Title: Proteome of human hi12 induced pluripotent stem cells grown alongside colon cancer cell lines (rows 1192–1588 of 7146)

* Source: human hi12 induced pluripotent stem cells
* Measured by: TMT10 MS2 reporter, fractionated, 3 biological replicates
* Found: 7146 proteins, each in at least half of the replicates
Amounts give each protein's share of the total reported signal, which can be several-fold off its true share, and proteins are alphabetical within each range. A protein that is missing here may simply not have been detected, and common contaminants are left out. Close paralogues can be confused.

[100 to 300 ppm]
* A0A1W2PNV4 Actin-related protein 2/3 complex subunit 1A
* ABHD12
* ACADM
* ACAP2
* ACAT1
* ACO1
* ACSL3
* ACTL6A
* ACTR2
* ADK
* ADRM1
* AGL
* AGO2
* AHCYL1
* AIMP1
* AK2
* AK4
* AKAP8
* AKAP8L
* AKR1A1
* ALDH16A1
* ALDH1B1
* ALDH4A1
* ANKHD1
* ANP32A
* AP3D1
* API5
* ARFGAP1
* ARHGEF1
* ARHGEF7
* ARID2
* ARL3
* ARMC6
* ARMCX1
* ARMCX4
* ASH2L
* ATP13A1
* ATP1B3
* ATP5F1C
* ATP5PB
* ATP6V1C1
* BAG6
* BASP1
* BAX
* BCAT1
* BICD2
* BRD4
* BSG
* BZW2
* C11orf98
* CASK
* CBR1
* CBX2
* CBX3
* CCDC124
* CCDC47
* CDC40
* CDCA7L
* CDK5RAP2
* CETN2
* CHAF1B
* CHD2
* CHORDC1
* CIRBP
* CLIC4
* CLINT1
* CLPX
* CLU
* CMAS
* CMTR1
* CNN1
* CNOT10
* CNP
* COG4
* COPG2
* COPS3
* COPS4
* CORO1B
* CORO7
* CPD
* CPSF3
* CPT2
* CREBBP
* CRK
* CRTAP
* CRYBG1
* CS
* CTSC
* CTSD
* CUX1
* CWC27
* CWF19L2
* CYP2S1
* DDX10
* DDX20
* DDX50
* DDX52
* DDX6
* DHCR24
* DHX38
* DHX57
* DIS3
* DLG1
* DNAJB1
* DNAJB11
* DNAJB6
* DNAJC3
* DRG1
* DTYMK
* DUT
* DYNC1I2
* EHD1
* EHD4
* EHMT1
* EIF3E
* EIF3F
* EIF3H
* EIF4ENIF1
* ELOA
* EP400
* EPHX1
* EPS15
* EPS15L1
* ERBB2
* ERCC2
* ETF1
* EXOC1
* EXOC4
* EXOC6B
* EXOSC9
* FADS2
* FAM118B
* FANCD2
* FAT1
* FLOT1
* FMR1
* FN1
* FZD7
* G3BP2
* GAPVD1
* GBF1
* GFM1
* GFPT2
* GIGYF1
* GLRX3
* GLUL
* GLYR1
* GMDS
* GNL3L
* GOT1
* GOT2
* GPATCH8
* GPKOW
* GPX4
* GRAMD1A
* GRB2
* GRSF1
* GSTP1
* GTF2F2
* H1-10
* HACL1
* HADHB
* HBS1L
* HIBCH
* HLTF
* HMGA1
* HMGN3
* HNRNPUL2
* HSPA14
* HSPE1
* HTT
* IDI1
* INA
* INTS1
* IRGQ
* IVNS1ABP
* KDM2B
* KIAA1671
* KIF20A
* KIF21A
* KIFC1
* KMT2A
* LAMB1
* LEMD3
* LIN28B
* LRRC59
* LYPLA2
* MAP1S
* MAP7D3
* MED1
* MESD
* METAP2
* METTL13
* MFAP1
* MOGS
* MORF4L2
* MOV10
* MRE11
* MRM3
* MRPS27
* MRPS9
* MT1H/MT1HL1
* MTCL1
* MTPAP
* MTR
* MVD
* MYL12A/MYL12B
* NAMPT
* NAP1L1
* NAP1L4
* NCBP3
* NCDN
* NDUFA10
* NEDD8
* NEMF
* NIBAN1
* NIF3L1
* NOL10
* NOL11
* NOL8
* NOP16
* NPLOC4
* NRDC
* NT5DC1
* NUDT11
* NUP107
* NUP155
* NVL
* ORC2
* ORC3
* OSBPL8
* OSBPL9
* OXCT1
* P4HA1
* PAFAH1B1
* PALS2
* PAPOLA
* PARK7
* PCF11
* PDPR
* PFKM
* PHF5A
* PHIP
* PITRM1
* PLRG1
* PLXNB2
* PMPCA
* PMS1
* PNKP
* PNPT1
* POGZ
* POLD3
* POLDIP3
* POLE
* POLR3A
* POLR3B
* PPAT
* PPFIBP1
* PPIG
* PPP1CA
* PRMT1
* PRP4K
* PRPF19
* PRPF31
* PRPS1
* PSMA4
* PSMA7
* PSMC4
* PTPN12
* PTPN2
* PTPRZ1
* PWWP2A
* PYM1
* RAB10
* RAB11B
* RAB34
* RAB39A
* RAB7A
* RAF1
* RB1CC1
* RBP1
* RCN2
* RIOK1
* ROR1
* RPF2
* RPL23
* RPL27
* RPL29
* RPL32
* RPL36A
* RPL37
* RPLP0/RPLP0P6
* RPLP2
* RPRD2
* RPS15A
* RPS17
* RPS20
* RPS21
* RPS24
* RPS4Y1
* RPS7
* RPSA
* RRM2
* RRP9
* RSU1
* RUFY1
* SAR1A
* SARS2
* SBDS
* SCAF11
* SCAF8
* SCRN1
* SDE2
* SDHA
* SEC16A
* SEPTIN11
* SETD3
* SF1
* SF3A3
* SGTA
* SHROOM2
* SLC16A1
* SLC1A5
* SLC25A24
* SLC2A1
* SMARCAD1
* SMARCC2
* SMARCD1
* SPTLC1
* SPTLC2
* SRBD1
* SRP14
* SRP9
* SRPRA
* SRSF2
* SRSF4
* STAT1
* STT3A
* STUB1
* STX7
* SURF6
* TAOK1
* TARDBP
* TBCC
* TBL3
* TES
* TFRC
* THOC5
* TLE1
* TMA16
* TMEM214
* TMTC3
* TOR1AIP1
* TPT1
* TRIM33
* TRIP10
* TRMT1
* TRMT10C
* TRMT6
* TSN
* TTLL12
* TXN
* TXNDC5
* TXNRD1
* U2AF1
* UACA
* UBAP2
* UBE2K
* UBE3A
* UMPS
* UPF3B
* UQCRB
* USP10
* USP11
* USP36
* USP48
* USP8
* UTP18
* VCPIP1
* VIL1
* VPS33B
* VPS4B
* VRK1
* VSNL1
* VWA5A
* WDR3
* WDR46
* WTAP
* XPNPEP1
* XPO7
* XRCC1
* YBX1
* ZC3H4
* ZC3H7B
* ZFC3H1
* ZNF326
* ZRANB2